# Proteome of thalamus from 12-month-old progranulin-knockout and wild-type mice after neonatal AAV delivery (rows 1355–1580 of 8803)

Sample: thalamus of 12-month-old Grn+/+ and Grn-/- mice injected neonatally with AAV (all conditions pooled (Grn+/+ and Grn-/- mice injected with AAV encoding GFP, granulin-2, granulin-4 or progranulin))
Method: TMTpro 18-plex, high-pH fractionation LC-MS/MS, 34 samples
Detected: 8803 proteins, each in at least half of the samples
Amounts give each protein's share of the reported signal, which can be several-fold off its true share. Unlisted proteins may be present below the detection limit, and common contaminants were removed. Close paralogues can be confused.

| Symbol | Name | Share (ppm) |
| --- | --- | --- |
| Cad | Multifunctional protein CAD | 190 |
| Pitpnc1 | Cytoplasmic phosphatidylinositol transfer protein 1 | 190 |
| Stx12 | Syntaxin-12 | 190 |
| Vac14 | Protein VAC14 homolog | 190 |
| Atp5f1e | ATP synthase F(1) complex subunit epsilon, mitochondrial | 190 |
| Pdpr | Pyruvate dehydrogenase phosphatase regulatory subunit, mitochondrial | 190 |
| Ndufb8 | NADH dehydrogenase [ubiquinone] 1 beta subcomplex subunit 8, mitochondrial | 190 |
| Clybl | Citramalyl-CoA lyase, mitochondrial | 190 |
| Gapvd1 | GTPase-activating protein and VPS9 domain-containing protein 1 | 190 |
| Lancl2 | LanC-like protein 2 | 190 |
| Rab11fip5 | MKIAA0857 protein | 190 |
| Arhgap25 | Rho GTPase-activating protein 25 | 190 |
| Mapre2 | Microtubule-associated protein RP/EB family member 2 | 190 |
| Sos1 | Son of sevenless homolog 1 | 190 |
| Gabrb2 | Gamma-aminobutyric acid receptor subunit beta-2 | 190 |
| Fxr2 | Fragile X mental retardation syndrome-related protein 2 | 190 |
| Vps18 | Vacuolar protein sorting-associated protein 18 homolog | 190 |
| Slc6a1 | Transporter | 190 |
| Snx2 | Sorting nexin-2 | 190 |
| Eftud2 | 116 kDa U5 small nuclear ribonucleoprotein component | 190 |
| Btbd17 | BTB/POZ domain-containing protein 17 | 190 |
| Adgrl3 | Adhesion G protein-coupled receptor L3 | 190 |
| Dip2c | Dip2c protein | 190 |
| Hap1 | Huntingtin-associated protein 1 | 190 |
| Usp24 | Ubiquitin carboxyl-terminal hydrolase 24 | 190 |
| Hpca | Neuron-specific calcium-binding protein hippocalcin | 190 |
| Flii | Protein flightless-1 homolog | 190 |
| Kiaa0513 | Uncharacterized protein KIAA0513 | 190 |
| Btbd8 | BTB/POZ domain-containing protein 8 | 190 |
| Sgta | Small glutamine-rich tetratricopeptide repeat-containing protein alpha | 190 |
| Snx27 | Sorting nexin-27 | 190 |
| Tbcb | Tubulin-folding cofactor B | 190 |
| Snta1 | Alpha-1-syntrophin | 190 |
| Nampt | Nicotinamide phosphoribosyltransferase | 190 |
| Ppa2 | Inorganic pyrophosphatase 2, mitochondrial | 190 |
| Clstn1 | Calsyntenin-1 | 190 |
| Nmral1 | NmrA-like family domain-containing protein 1 | 190 |
| Vps52 | Vacuolar protein sorting-associated protein 52 homolog | 190 |
| Atp1b3 | Sodium/potassium-transporting ATPase subunit beta-3 | 190 |
| Vps13d | Vacuolar protein sorting 13D | 180 |
| Gng12 | Guanine nucleotide-binding protein subunit gamma | 180 |
| Acad8 | Isobutyryl-CoA dehydrogenase, mitochondrial | 180 |
| Cluh | Clustered mitochondria protein homolog | 180 |
| Erc1 | ELKS/Rab6-interacting/CAST family member 1 | 180 |
| Sec23ip | Sec23 interacting protein | 180 |
| Qars1 | Glutamine--tRNA ligase | 180 |
| Cd81 | Tetraspanin | 180 |
| Chmp4b | Charged multivesicular body protein 4b | 180 |
| Camsap1 | Calmodulin-regulated spectrin-associated protein 1 | 180 |
| Lrrc59 | Leucine-rich repeat-containing protein 59 | 180 |
| Atxn2l | Ataxin-2-like protein | 180 |
| Tfg | TFG protein | 180 |
| Dnajc11 | DnaJ homolog subfamily C member 11 | 180 |
| Mast1 | Microtubule-associated serine/threonine-protein kinase 1 | 180 |
| Arfgap1 | ADP-ribosylation factor GTPase-activating protein 1 | 180 |
| Eci1 | Enoyl-CoA delta isomerase 1, mitochondrial | 180 |
| Chchd6 | MICOS complex subunit Mic25 | 180 |
| Ndufab1 | Acyl carrier protein | 180 |
| Arfgef1 | Brefeldin A-inhibited guanine nucleotide-exchange protein 1 | 180 |
| Jam3 | Junctional adhesion molecule C | 180 |
| Ccdc88a | Girdin | 180 |
| Vps11 | Vacuolar protein sorting-associated protein 11 homolog | 180 |
| Pik3r4 | Phosphoinositide 3-kinase regulatory subunit 4 | 180 |
| Padi2 | Uncharacterized protein | 180 |
| Rpl24 | TRASH domain-containing protein | 180 |
| Synpo2 | Synaptopodin-2 | 180 |
| Sorbs2 | Sorbin and SH3 domain-containing protein 2 | 180 |
| Acadsb | Short/branched chain specific acyl-CoA dehydrogenase, mitochondrial | 180 |
| Sf3b2 | Splicing factor 3B subunit 2 | 180 |
| Sh3gl3 | Endophilin-A3 | 180 |
| Dock1 | Dedicator of cytokinesis protein 1 | 180 |
| Acat3 | Acetyl-Coenzyme A acetyltransferase 3 | 180 |
| Mtch1 | Mitochondrial carrier homolog 1 | 180 |
| Nptx1 | Neuronal pentraxin-1 | 180 |
| Plekha6 | Pleckstrin homology domain-containing family A member 6 | 180 |
| Ckap4 | Cytoskeleton-associated protein 4 | 180 |
| Syt12 | Synaptotagmin-12 | 180 |
| Thy1 | Thy-1 membrane glycoprotein | 180 |
| Slc44a1 | Choline transporter-like protein 1 | 180 |
| Rasgrf1 | Ras-specific guanine nucleotide-releasing factor 1 | 180 |
| Dock3 | Dedicator of cytokinesis protein 3 | 180 |
| Stk24 | Serine/threonine-protein kinase 24 | 180 |
| Eif3j2 | Eukaryotic translation initiation factor 3 subunit J-B | 180 |
| Acot2 | Acyl-coenzyme A thioesterase 2, mitochondrial | 180 |
| Anxa3 | Annexin A3 | 180 |
| Grpel1 | GrpE protein homolog | 180 |
| Dmtn | Dematin | 180 |
| Syncrip | Heterogeneous nuclear ribonucleoprotein Q | 180 |
| Agpat3 | 1-acyl-sn-glycerol-3-phosphate acyltransferase gamma | 180 |
| Abcb8 | Mitochondrial potassium channel ATP-binding subunit | 180 |
| Nup93 | Nuclear pore complex protein Nup93 | 180 |
| Pspc1 | Paraspeckle component 1 | 180 |
| Pck2 | Phosphoenolpyruvate carboxykinase | 180 |
| Rpsa | Small ribosomal subunit protein uS2 | 180 |
| Pgp | Glycerol-3-phosphate phosphatase | 180 |
| Gucy1a2 | Guanylate cyclase 1, soluble, alpha 2 | 180 |
| Hspa1a | Heat shock 70 kDa protein 1A | 180 |
| Exoc7 | Exocyst complex component 7 | 180 |
| Rogdi | Protein rogdi homolog | 180 |
| Utrn | Utrophin | 180 |
| Ppif | Peptidyl-prolyl cis-trans isomerase F, mitochondrial | 180 |
| Larp1 | La-related protein 1 | 180 |
| Ly6h | Lymphocyte antigen 6 complex, locus H | 180 |
| Itih3 | Inter-alpha-trypsin inhibitor heavy chain H3 | 180 |
| Rpl31 | Large ribosomal subunit protein eL31 | 180 |
| Ndufb7 | NADH dehydrogenase [ubiquinone] 1 beta subcomplex subunit 7 | 180 |
| Lrrc8a | Volume-regulated anion channel subunit LRRC8A | 180 |
| Uba3 | NEDD8-activating enzyme E1 catalytic subunit | 180 |
| Tpd52l2 | Tumor protein D54 | 180 |
| Actr10 | Actin-related protein 10 | 180 |
| Glrx3 | Glutaredoxin-3 | 180 |
| Asah1 | Acid ceramidase | 180 |
| Ptgr2 | Prostaglandin reductase 2 | 180 |
| Srrt | Serrate RNA effector molecule homolog | 180 |
| Plekhg1 | Pleckstrin homology domain-containing, family G (with RhoGef domain) member 1 | 180 |
| Me2 | NAD-dependent malic enzyme, mitochondrial | 180 |
| Naxd | ATP-dependent (S)-NAD(P)H-hydrate dehydratase | 180 |
| Ppp3cb | Serine/threonine-protein phosphatase | 180 |
| Caprin1 | Caprin-1 | 180 |
| Pip4k2a | PIPK domain-containing protein | 180 |
| Eps15 | Epidermal growth factor receptor substrate 15 | 180 |
| Guk1 | Guanylate kinase | 180 |
| Smc1a | Structural maintenance of chromosomes protein 1A | 180 |
| Dnm2 | Dynamin-2 | 180 |
| Tecpr1 | Tectonin beta-propeller repeat-containing protein 1 | 180 |
| Hapln4 | Hyaluronan and proteoglycan link protein 4 | 180 |
| Adss2 | Adenylosuccinate synthetase isozyme 2 | 170 |
| Asl | Argininosuccinate lyase | 170 |
| Rps5 | Small ribosomal subunit protein uS7 | 170 |
| Rab18 | Ras-related protein Rab-18 | 170 |
| Tardbp | Uncharacterized protein | 170 |
| Rasa3 | Ras GTPase-activating protein 3 | 170 |
| Gltp | GLTP domain-containing protein | 170 |
| Arrb1 | Beta-arrestin-1 | 170 |
| Kndc1 | Kinase non-catalytic C-lobe domain-containing protein 1 | 170 |
| Mon2 | Protein MON2 homolog | 170 |
| Gsto1 | Glutathione S-transferase omega-1 | 170 |
| Prnp | Major prion protein | 170 |
| Pacsin2 | Protein kinase C and casein kinase substrate in neurons protein 2 | 170 |
| Tmx3 | Protein disulfide-isomerase TMX3 | 170 |
| Pcdh9 | Protocadherin 9 | 170 |
| Cyb5r1 | NADH-cytochrome b5 reductase 1 | 170 |
| Prkcsh | Glucosidase 2 subunit beta | 170 |
| Srp72 | Signal recognition particle subunit SRP72 | 170 |
| Trnt1 | CCA tRNA nucleotidyltransferase 1, mitochondrial | 170 |
| Stxbp6 | Syntaxin-binding protein 6 | 170 |
| Limch1 | LIM and calponin homology domains-containing protein 1 | 170 |
| Rap2c | Ras-related protein Rap-2c | 170 |
| Cyfip1 | Cytoplasmic FMR1-interacting protein 1 | 170 |
| Sgsm1 | Small G protein signaling modulator 1 | 170 |
| Homer2 | Homer protein homolog 2 | 170 |
| Epm2aip1 | EPM2A-interacting protein 1 | 170 |
| Rab1b | Ras-related protein Rab-1B | 170 |
| Camk1d | Protein kinase domain-containing protein | 170 |
| Slc25a23 | Mitochondrial adenyl nucleotide antiporter SLC25A23 | 170 |
| Rangap1 | Rangap1 protein | 170 |
| Grm2 | Metabotropic glutamate receptor 2 | 170 |
| Abcf2 | ATP-binding cassette sub-family F member 2 | 170 |
| Snx6 | Sorting nexin-6 | 170 |
| Synrg | Synergin gamma | 170 |
| Abce1 | Uncharacterized protein | 170 |
| Cnrip1 | CB1 cannabinoid receptor-interacting protein 1 | 170 |
| Dctn3 | Dynactin subunit 3 | 170 |
| Elp1 | Elongator complex protein 1 | 170 |
| Scamp1 | Secretory carrier-associated membrane protein 1 | 170 |
| Crat | Carnitine O-acetyltransferase | 170 |
| Rheb | GTP-binding protein Rheb | 170 |
| Neo1 | Neogenin | 170 |
| Echdc1 | Ethylmalonyl-CoA decarboxylase | 170 |
| Cat | Catalase | 170 |
| Slc12a6 | Solute carrier family 12 member 6 | 170 |
| Pfas | Phosphoribosylformylglycinamidine synthase | 170 |
| Cds2 | Phosphatidate cytidylyltransferase 2 | 170 |
| Purb | Transcriptional regulator protein Pur-beta | 170 |
| Dync1i2 | Cytoplasmic dynein 1 intermediate chain 2 | 170 |
| Trappc9 | Trafficking protein particle complex subunit 9 | 170 |
| Grhpr | Glyoxylate reductase/hydroxypyruvate reductase | 170 |
| Vps33a | Vacuolar protein sorting-associated protein 33A | 170 |
| Tfam | Transcription factor A, mitochondrial | 170 |
| Snx30 | Sorting nexin-30 | 170 |
| Copg1 | Coatomer subunit gamma-1 | 170 |
| Mtx1 | Metaxin | 170 |
| Gria1 | Gria1 protein | 170 |
| Tbcd | Tubulin-specific chaperone D | 170 |
| Celf2 | CUGBP Elav-like family member 2 | 170 |
| Cracd | Capping protein-inhibiting regulator of actin dynamics | 170 |
| Phactr1 | Phosphatase and actin regulator 1 | 170 |
| Dbt | Lipoamide acyltransferase component of branched-chain alpha-keto acid dehydrogenase complex, mitochondrial | 170 |
| Gng2 | Guanine nucleotide-binding protein G(I)/G(S)/G(O) subunit gamma-2 | 170 |
| Rgs7 | Regulator of G-protein-signaling 7 | 170 |
| Ajm1 | Apical junction component 1 homolog | 170 |
| Gclc | Glutamate--cysteine ligase catalytic subunit | 170 |
| Bltp3b | Bridge-like lipid transfer protein family member 3B | 170 |
| Tpp1 | Peptidase S53 domain-containing protein | 170 |
| Ncs1 | Neuronal calcium sensor 1 | 170 |
| Prex1 | Phosphatidylinositol-3,4, 5-trisphosphate-dependent Rac exchange factor 1 | 170 |
| Rplp2 | Large ribosomal subunit protein P2 | 170 |
| Pnn | Pinin | 170 |
| Prmt5 | Protein arginine N-methyltransferase 5 | 170 |
| Mpp3 | MAGUK p55 subfamily member 3 | 170 |
| Zfr | Zinc finger RNA binding protein | 170 |
| Slmap | Sarcolemmal membrane-associated protein | 170 |
| Kcna2 | Potassium voltage-gated channel subfamily A member 2 | 170 |
| S100b | Protein S100-B | 170 |
| Vps51 | Vacuolar protein sorting-associated protein 51 homolog | 170 |
| Ube3c | Ubiquitin-protein ligase E3C | 170 |
| Specc1 | Cytospin-B | 170 |
| Sh3bgrl3 | SH3 domain-binding glutamic acid-rich-like protein 3 | 170 |
| Cryab | Alpha-crystallin B chain | 170 |
| Nae1 | NEDD8-activating enzyme E1 regulatory subunit | 170 |
| Cttnbp2 | Cortactin-binding protein 2 | 170 |
| Diaph1 | Protein diaphanous homolog 1 | 170 |
| Sord | Sorbitol dehydrogenase | 170 |
| Myo1b | Unconventional myosin-Ib | 170 |
| Efl1 | Elongation factor-like GTPase 1 | 170 |
| Pde4b | Phosphodiesterase | 160 |
| Ddx19a | ATP-dependent RNA helicase DDX19A | 160 |
| Bphl | AB hydrolase-1 domain-containing protein | 160 |
| Golga3 | Golgin subfamily A member 3 | 160 |
| Gpsm1 | G-protein-signaling modulator 1 | 160 |
| Prrc2a | Protein PRRC2A | 160 |
| Akr1b10 | Aldo_ket_red domain-containing protein | 160 |
| Dtd1 | D-aminoacyl-tRNA deacylase 1 | 160 |
| Pafah1b2 | Platelet-activating factor acetylhydrolase IB subunit alpha2 | 160 |
| Dock10 | Dedicator of cytokinesis protein 10 | 160 |
| Ciapin1 | Anamorsin | 160 |